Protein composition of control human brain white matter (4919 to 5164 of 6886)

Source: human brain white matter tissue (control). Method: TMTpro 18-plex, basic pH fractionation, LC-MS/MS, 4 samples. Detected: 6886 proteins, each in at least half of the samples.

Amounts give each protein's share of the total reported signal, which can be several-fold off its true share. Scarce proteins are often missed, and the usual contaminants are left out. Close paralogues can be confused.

4919. SGCD – Delta-sarcoglycan — 19 ppm
4920. RASGRP2 – RAS guanyl-releasing protein 2 — 19 ppm
4921. OSCP1 – Protein OSCP1 — 19 ppm
4922. PDE10A – Phosphodiesterase — 19 ppm
4923. LGI2 – Leucine-rich repeat LGI family member 2 — 19 ppm
4924. COBLL1 – Cordon-bleu protein-like 1 — 19 ppm
4925. CD151 – Tetraspanin — 19 ppm
4926. MAP3K4 – Mitogen-activated protein kinase kinase kinase 4 — 19 ppm
4927. BCLAF1 – Bcl-2-associated transcription factor 1 — 19 ppm
4928. PPM1G – Protein phosphatase 1G — 19 ppm
4929. WDR33 – pre-mRNA 3' end processing protein WDR33 — 19 ppm
4930. WDFY2 – WD repeat and FYVE domain-containing protein 2 — 19 ppm
4931. IFI16 – Gamma-interferon-inducible protein 16 — 19 ppm
4932. TTYH3 – Protein tweety homolog 3 — 19 ppm
4933. CDH11 – Cadherin-11 — 19 ppm
4934. NECAP2 – Adaptin ear-binding coat-associated protein 2 — 19 ppm
4935. CELF1 – CUGBP Elav-like family member 1 — 19 ppm
4936. CTTNBP2 – Cortactin-binding protein 2 — 19 ppm
4937. AAAS – Aladin — 19 ppm
4938. KCTD18 – BTB/POZ domain-containing protein KCTD18 — 19 ppm
4939. MKRN2 – E3 ubiquitin-protein ligase makorin-2 — 19 ppm
4940. MELTF – Melanotransferrin — 19 ppm
4941. RCC1 – Regulator of chromosome condensation — 19 ppm
4942. MED22 – Mediator complex subunit 22 — 18 ppm
4943. COA7 – Cytochrome c oxidase assembly factor 7 — 18 ppm
4944. EDC3 – Enhancer of mRNA-decapping protein 3 — 18 ppm
4945. MYO1F – Unconventional myosin-If — 18 ppm
4946. RPS6KB1 – Ribosomal protein S6 kinase beta-1 — 18 ppm
4947. STON2 – Stonin-2 — 18 ppm
4948. LRRFIP1 – Leucine-rich repeat flightless-interacting protein 1 — 18 ppm
4949. AS3MT – Arsenite methyltransferase — 18 ppm
4950. GABRB3 – Gamma-aminobutyric acid receptor subunit beta-3 — 18 ppm
4951. AP5Z1 – AP-5 complex subunit zeta-1 — 18 ppm
4952. BTBD17 – BTB/POZ domain-containing protein 17 — 18 ppm
4953. PCDHGC5 – Protocadherin gamma-C5 — 18 ppm
4954. HTR2A – 5-hydroxytryptamine receptor 2A — 18 ppm
4955. CNOT10 – CCR4-NOT transcription complex subunit 10 — 18 ppm
4956. KIAA1143 – Uncharacterized protein KIAA1143 — 18 ppm
4957. HHATL – Protein-cysteine N-palmitoyltransferase HHAT-like protein — 18 ppm
4958. CCDC186 – Coiled-coil domain-containing protein 186 — 18 ppm
4959. DCTD – Deoxycytidylate deaminase — 18 ppm
4960. TMEM63A – Mechanosensitive cation channel TMEM63A — 18 ppm
4961. SNRPD1 – Small nuclear ribonucleoprotein Sm D1 — 18 ppm
4962. FOLR2 – Folate receptor beta — 18 ppm
4963. NELFB – Negative elongation factor B — 18 ppm
4964. TTC39B – Tetratricopeptide repeat protein 39B — 18 ppm
4965. TANC1 – Protein TANC1 — 18 ppm
4966. PPP1R8 – Nuclear inhibitor of protein phosphatase 1 — 18 ppm
4967. DESI1 – Desumoylating isopeptidase 1 — 18 ppm
4968. ASAP3 – Arf-GAP with SH3 domain, ANK repeat and PH domain-containing protein 3 — 18 ppm
4969. CLSTN2 – Calsyntenin-2 — 18 ppm
4970. PPP4R3A – Serine/threonine-protein phosphatase 4 regulatory subunit 3A — 18 ppm
4971. SYNE2 – Nesprin-2 — 18 ppm
4972. MIF4GD – MIF4G domain-containing protein — 18 ppm
4973. PNPLA7 – Patatin-like phospholipase domain-containing protein 7 — 18 ppm
4974. ANKRD13A – Ankyrin repeat domain-containing protein 13A — 18 ppm
4975. ROMO1 – Reactive oxygen species modulator 1 — 18 ppm
4976. CPSF3 – Cleavage and polyadenylation specificity factor subunit 3 — 18 ppm
4977. NDEL1 – Nuclear distribution protein nudE-like 1 — 18 ppm
4978. C17orf75 – Protein Njmu-R1 — 18 ppm
4979. COL4A3 – Collagen alpha-3(IV) chain — 18 ppm
4980. ANAPC1 – Anaphase-promoting complex subunit 1 — 18 ppm
4981. FAM241B – Protein FAM241B — 18 ppm
4982. MOXD1 – DBH-like monooxygenase protein 1 — 18 ppm
4983. LGMN – Legumain — 18 ppm
4984. MTURN – Maturin — 18 ppm
4985. LZTR1 – Leucine-zipper-like transcriptional regulator 1 — 18 ppm
4986. UNC119B – Protein unc-119 homolog B — 18 ppm
4987. PDCD4 – Programmed cell death protein 4 — 18 ppm
4988. ARHGAP12 – Rho GTPase-activating protein 12 — 18 ppm
4989. TRMT1 – tRNA (guanine(26)-N(2))-dimethyltransferase — 18 ppm
4990. THOC1 – THO complex subunit 1 — 18 ppm
4991. PLTP – Phospholipid transfer protein — 18 ppm
4992. MAP4K5 – Mitogen-activated protein kinase kinase kinase kinase 5 — 18 ppm
4993. CHD2 – Chromodomain-helicase-DNA-binding protein 2 — 18 ppm
4994. SPECC1L-ADORA2A – Cytospin-A — 18 ppm
4995. SNRK – SNF-related serine/threonine-protein kinase — 18 ppm
4996. RAD17 – Cell cycle checkpoint protein RAD17 — 18 ppm
4997. CNR1 – Cannabinoid receptor 1 — 18 ppm
4998. C19orf53 – Leydig cell tumor 10 kDa protein homolog — 18 ppm
4999. QPCTL – Glutaminyl-peptide cyclotransferase-like protein — 18 ppm
5000. RCAN1 – Calcipressin-1 — 18 ppm
5001. AP4S1 – AP-4 complex subunit sigma-1 — 18 ppm
5002. ADGRG1 – Adhesion G-protein coupled receptor G1 — 18 ppm
5003. RPRD1A – Regulation of nuclear pre-mRNA domain-containing protein 1A — 18 ppm
5004. SHC1 – SHC-transforming protein 1 — 18 ppm
5005. MRC1 – Macrophage mannose receptor 1 — 18 ppm
5006. PTPN13 – Tyrosine-protein phosphatase non-receptor type 13 — 18 ppm
5007. MMRN2 – Multimerin-2 — 18 ppm
5008. CD58 – Lymphocyte function-associated antigen 3 — 18 ppm
5009. PYCARD – Apoptosis-associated speck-like protein containing a CARD — 18 ppm
5010. FHL2 – Four and a half LIM domains protein 2 — 18 ppm
5011. JAGN1 – Protein jagunal homolog 1 — 18 ppm
5012. COMMD1 – COMM domain-containing protein 1 — 18 ppm
5013. SMARCE1 – SWI/SNF-related matrix-associated actin-dependent regulator of chromatin subfamily E member 1 — 18 ppm
5014. GLUD2 – Glutamate dehydrogenase 2, mitochondrial — 18 ppm
5015. PEAK1 – Inactive tyrosine-protein kinase PEAK1 — 18 ppm
5016. RUSC1 – AP-4 complex accessory subunit RUSC1 — 18 ppm
5017. BCCIP – BRCA2 and CDKN1A-interacting protein — 18 ppm
5018. MRPL9 – Large ribosomal subunit protein bL9m — 18 ppm
5019. NECTIN2 – Nectin-2 — 18 ppm
5020. PPP2CB – Serine/threonine-protein phosphatase 2A catalytic subunit beta isoform — 18 ppm
5021. EEPD1 – Endonuclease/exonuclease/phosphatase family domain-containing protein 1 — 18 ppm
5022. ERBB4 – Receptor tyrosine-protein kinase erbB-4 — 18 ppm
5023. CTSG – Cathepsin G — 18 ppm
5024. FGFR1OP2 – FGFR1 oncogene partner 2 — 17 ppm
5025. ARHGEF40 – Rho guanine nucleotide exchange factor 40 — 17 ppm
5026. NOTCH1 – Neurogenic locus notch homolog protein 1 — 17 ppm
5027. RBBP7 – Histone-binding protein RBBP7 — 17 ppm
5028. WIPF1 – WAS/WASL-interacting protein family member 1 — 17 ppm
5029. MOB3A – MOB kinase activator 3A — 17 ppm
5030. TP53BP2 – Apoptosis-stimulating of p53 protein 2 — 17 ppm
5031. CIAO1 – Probable cytosolic iron-sulfur protein assembly protein CIAO1 — 17 ppm
5032. DUSP26 – Dual specificity protein phosphatase 26 — 17 ppm
5033. GNG8 – Guanine nucleotide-binding protein G(I)/G(S)/G(O) subunit gamma-8 — 17 ppm
5034. TMEM132D – Transmembrane protein 132D — 17 ppm
5035. LIG3 – DNA ligase 3 — 17 ppm
5036. TMEM132E – Transmembrane protein 132E — 17 ppm
5037. NECAB3 – N-terminal EF-hand calcium-binding protein 3 — 17 ppm
5038. AFAP1L2 – Actin filament-associated protein 1-like 2 — 17 ppm
5039. GLDN – Gliomedin — 17 ppm
5040. UBR5 – E3 ubiquitin-protein ligase UBR5 — 17 ppm
5041. ARMCX1 – Armadillo repeat-containing X-linked protein 1 — 17 ppm
5042. TMEM278 – Transmembrane protein 278 — 17 ppm
5043. TMED9 – Transmembrane emp24 domain-containing protein 9 — 17 ppm
5044. PRP4K – Serine/threonine-protein kinase PRP4 homolog — 17 ppm
5045. PCDHAC2 – Protocadherin alpha-C2 — 17 ppm
5046. TEX264 – Testis-expressed protein 264 — 17 ppm
5047. FYCO1 – FYVE and coiled-coil domain-containing protein 1 — 17 ppm
5048. ARHGEF17 – Rho guanine nucleotide exchange factor 17 — 17 ppm
5049. PPFIBP1 – Liprin-beta-1 — 17 ppm
5050. RNPS1 – RNA-binding protein with serine-rich domain 1 — 17 ppm
5051. PLEKHF2 – Pleckstrin homology domain-containing family F member 2 — 17 ppm
5052. NSUN5 – 28S rRNA (cytosine-C(5))-methyltransferase — 17 ppm
5053. PTPN4 – Tyrosine-protein phosphatase non-receptor type 4 — 17 ppm
5054. FUCA2 – Plasma alpha-L-fucosidase — 17 ppm
5055. RPP30 – Ribonuclease P protein subunit p30 — 17 ppm
5056. LRATD2 – Protein LRATD2 — 17 ppm
5057. KIAA1755 – Uncharacterized protein KIAA1755 — 17 ppm
5058. DPP8 – Dipeptidyl peptidase 8 — 17 ppm
5059. SH3PXD2A – SH3 and PX domain-containing protein 2A — 17 ppm
5060. ADGRA1 – Adhesion G protein-coupled receptor A1 — 17 ppm
5061. ADNP – Activity-dependent neuroprotector homeobox protein — 17 ppm
5062. SNX25 – Sorting nexin-25 — 17 ppm
5063. PLCB4 – 1-phosphatidylinositol 4,5-bisphosphate phosphodiesterase beta-4 — 17 ppm
5064. ELP2 – Elongator complex protein 2 — 17 ppm
5065. TRADD – Tumor necrosis factor receptor type 1-associated DEATH domain protein — 17 ppm
5066. EIF4E2 – Eukaryotic translation initiation factor 4E type 2 — 17 ppm
5067. PARD6B – Partitioning defective 6 homolog beta — 17 ppm
5068. NAGA – Alpha-N-acetylgalactosaminidase — 17 ppm
5069. MEGF9 – Multiple epidermal growth factor-like domains protein 9 — 17 ppm
5070. TTC21B – Tetratricopeptide repeat protein 21B — 17 ppm
5071. SUPT4H1 – Transcription elongation factor SPT4 — 17 ppm
5072. CDK17 – Cyclin-dependent kinase 17 — 17 ppm
5073. SNW1 – SNW domain-containing protein 1 — 17 ppm
5074. PTPN2 – Tyrosine-protein phosphatase non-receptor type — 17 ppm
5075. ARL2BP – ADP-ribosylation factor-like protein 2-binding protein — 17 ppm
5076. AGFG2 – Arf-GAP domain and FG repeat-containing protein 2 — 17 ppm
5077. STK25 – Serine/threonine-protein kinase 25 — 17 ppm
5078. MAST4 – Microtubule-associated serine/threonine-protein kinase 4 — 17 ppm
5079. NUFIP2 – FMR1-interacting protein NUFIP2 — 17 ppm
5080. DCAF11 – DDB1- and CUL4-associated factor 11 — 17 ppm
5081. NTMT1 – N-terminal Xaa-Pro-Lys N-methyltransferase 1 — 17 ppm
5082. BANF1 – Barrier-to-autointegration factor — 17 ppm
5083. UCKL1 – Uridine-cytidine kinase-like 1 — 17 ppm
5084. COQ7 – 5-demethoxyubiquinone hydroxylase, mitochondrial — 17 ppm
5085. BMERB1 – bMERB domain-containing protein 1 — 17 ppm
5086. PDLIM3 – PDZ and LIM domain protein 3 — 17 ppm
5087. SPG21 – Maspardin — 17 ppm
5088. CALCOCO2 – Calcium-binding and coiled-coil domain-containing protein 2 — 17 ppm
5089. PDZD11 – PDZ domain-containing protein 11 — 17 ppm
5090. FCER1G – High affinity immunoglobulin epsilon receptor subunit gamma — 17 ppm
5091. TRAF2 – TNF receptor-associated factor 2 — 17 ppm
5092. PARL – Presenilins-associated rhomboid-like protein, mitochondrial — 17 ppm
5093. CAMLG – Guided entry of tail-anchored proteins factor CAMLG — 17 ppm
5094. FAS – Tumor necrosis factor receptor superfamily member 6 — 17 ppm
5095. GLCCI1 – Glucocorticoid-induced transcript 1 protein — 17 ppm
5096. KPNA5 – Importin subunit alpha-6 — 17 ppm
5097. NMNAT1 – Nicotinamide/nicotinic acid mononucleotide adenylyltransferase 1 — 17 ppm
5098. IQGAP2 – Ras GTPase-activating-like protein IQGAP2 — 17 ppm
5099. HLA-C – HLA class I histocompatibility antigen, C alpha chain — 17 ppm
5100. KLHL42 – Kelch-like protein 42 — 17 ppm
5101. EMILIN3 – EMILIN-3 — 17 ppm
5102. PSMB9 – Proteasome subunit beta — 17 ppm
5103. MAPK14 – Mitogen-activated protein kinase 14 — 17 ppm
5104. KCTD21 – BTB/POZ domain-containing protein KCTD21 — 17 ppm
5105. LSM12 – Protein LSM12 homolog — 17 ppm
5106. UXT – Protein UXT — 17 ppm
5107. CCDC85A – Coiled-coil domain-containing protein 85A — 17 ppm
5108. IFIT5 – Interferon-induced protein with tetratricopeptide repeats 5 — 17 ppm
5109. SLIT1 – Slit homolog 1 protein — 17 ppm
5110. FAM98C – Protein FAM98C — 17 ppm
5111. TIMP1 – Metalloproteinase inhibitor 1 — 17 ppm
5112. APOA2 – Apolipoprotein A-II — 17 ppm
5113. TYMP – Thymidine phosphorylase — 17 ppm
5114. FARS2 – Phenylalanine--tRNA ligase, mitochondrial — 17 ppm
5115. TMEM163 – Transmembrane protein 163 — 17 ppm
5116. MARCHF5 – E3 ubiquitin-protein ligase MARCHF5 — 16 ppm
5117. TCAF1 – TRPM8 channel-associated factor 1 — 16 ppm
5118. AHSG – Alpha-2-HS-glycoprotein — 16 ppm
5119. IFT122 – Intraflagellar transport protein 122 homolog — 16 ppm
5120. SESN1 – Sestrin-1 — 16 ppm
5121. ADSS1 – Adenylosuccinate synthetase isozyme 1 — 16 ppm
5122. SCD5 – Stearoyl-CoA desaturase 5 — 16 ppm
5123. RICTOR – Rapamycin-insensitive companion of mTOR — 16 ppm
5124. GGPS1 – Geranylgeranyl pyrophosphate synthase — 16 ppm
5125. NHP2 – Ribonucloprotein — 16 ppm
5126. NDE1 – Nuclear distribution protein nudE homolog 1 — 16 ppm
5127. UBE2G2 – Ubiquitin-conjugating enzyme E2 G2 — 16 ppm
5128. LMOD1 – Leiomodin-1 — 16 ppm
5129. RAI14 – Ankycorbin — 16 ppm
5130. H6PD – GDH/6PGL endoplasmic bifunctional protein — 16 ppm
5131. SAMD4A – Protein Smaug homolog 1 — 16 ppm
5132. RSPRY1 – RING finger and SPRY domain-containing protein 1 — 16 ppm
5133. GOLGA5 – Golgin subfamily A member 5 — 16 ppm
5134. AKAP8L – A-kinase anchor protein 8-like — 16 ppm
5135. HPS4 – BLOC-3 complex member HPS4 — 16 ppm
5136. CPSF2 – Cleavage and polyadenylation specificity factor subunit 2 — 16 ppm
5137. SHISA9 – Protein shisa-9 — 16 ppm
5138. ZSWIM8 – Zinc finger SWIM domain-containing protein 8 — 16 ppm
5139. GSPT2 – Eukaryotic peptide chain release factor GTP-binding subunit ERF3B — 16 ppm
5140. USP30 – Ubiquitin carboxyl-terminal hydrolase — 16 ppm
5141. VIRMA – Protein virilizer homolog — 16 ppm
5142. E9PSI1 – Transmembrane 9 superfamily member — 16 ppm
5143. NKIRAS2 – NF-kappa-B inhibitor-interacting Ras-like protein 2 — 16 ppm
5144. GGACT – Gamma-glutamylaminecyclotransferase — 16 ppm
5145. VKORC1L1 – Vitamin K epoxide reductase complex subunit 1-like protein 1 — 16 ppm
5146. GAS2L1 – GAS2-like protein 1 — 16 ppm
5147. NCK1 – SH2/SH3 adapter protein NCK1 — 16 ppm
5148. PRICKLE2 – Prickle-like protein 2 — 16 ppm
5149. C5orf22 – UPF0489 protein C5orf22 — 16 ppm
5150. STIM2 – Stromal interaction molecule 2 — 16 ppm
5151. PLOD3 – Multifunctional procollagen lysine hydroxylase and glycosyltransferase LH3 — 16 ppm
5152. BEGAIN – Brain-enriched guanylate kinase-associated protein — 16 ppm
5153. ELFN2 – Protein phosphatase 1 regulatory subunit 29 — 16 ppm
5154. MLIP – Muscular LMNA-interacting protein — 16 ppm
5155. HOPX – Homeodomain-only protein — 16 ppm
5156. ABTB3 – Ankyrin repeat- and BTB/POZ domain-containing protein 3 — 16 ppm
5157. WDR70 – WD repeat-containing protein 70 — 16 ppm
5158. ADCK1 – AarF domain-containing protein kinase 1 — 16 ppm
5159. SRP19 – Signal recognition particle 19 kDa protein — 16 ppm
5160. DYNLT1 – Dynein light chain Tctex-type 1 — 16 ppm
5161. FA2H – Fatty acid 2-hydroxylase — 16 ppm
5162. XAB2 – Pre-mRNA-splicing factor SYF1 — 16 ppm
5163. PTPRM – Receptor-type tyrosine-protein phosphatase mu — 16 ppm
5164. RWDD2A – RWD domain-containing protein 2A — 16 ppm